Title: Caenorhabditis elegans CELE_Y39A1A.3 (Sjogren's syndrome/scleroderma autoantigen 1 (Autoantigen p27))

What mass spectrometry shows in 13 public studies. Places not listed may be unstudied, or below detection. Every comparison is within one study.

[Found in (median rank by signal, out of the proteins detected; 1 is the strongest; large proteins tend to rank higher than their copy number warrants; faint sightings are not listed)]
- whole organism [no. 2100 of 5100 (3 studies, 1500 to 2700)]
- gonad [no. 1600 of 2500 (1 study)]
- whole body [no. 2400 of 5100 (3 studies, 2300 to 2400)]
- young adult [no. 2500 of 5200 (2 studies, 1300 to 3700)]
- whole animal [no. 2800 of 5200 (2 studies, 2700 to 2900)]

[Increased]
- day 6 vs day 0, wild type, in insoluble protein aggregates from Caenorhabditis elegans: quantified only in wt D6 (n=3)

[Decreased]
- day 5 vs day 1 of adulthood, wild type, in whole adult C. elegans worms: 1.8-fold (n=4)
- 200 µg/mL silica nanoparticles vs water mock control, in whole 4-day-old adult Caenorhabditis elegans EG1285 unc-47p::GFP GABAergic reporter worms: 1.8-fold (n=6)

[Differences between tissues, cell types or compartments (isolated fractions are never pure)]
- gonad vs intestine, tissue pooled from five worms, in Caenorhabditis elegans: 4.2-fold higher (n=4)